CDC37L1 (Hsp90 co-chaperone Cdc37-like 1) in Bos taurus

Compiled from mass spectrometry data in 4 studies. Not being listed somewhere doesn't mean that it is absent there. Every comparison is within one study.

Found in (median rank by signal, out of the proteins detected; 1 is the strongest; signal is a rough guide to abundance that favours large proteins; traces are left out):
MDBK cells (Bos taurus with Caprine alphaherpesvirus 1): rank 1900 of 3100 (1 study)
MDBK cells: rank 2000 of 3100 (1 study)
testis: rank 2400 of 4400 (1 study)
granulosa cells: rank 2600 of 4100 (1 study)
arcuate nucleus: rank 2800 of 4300 (1 study)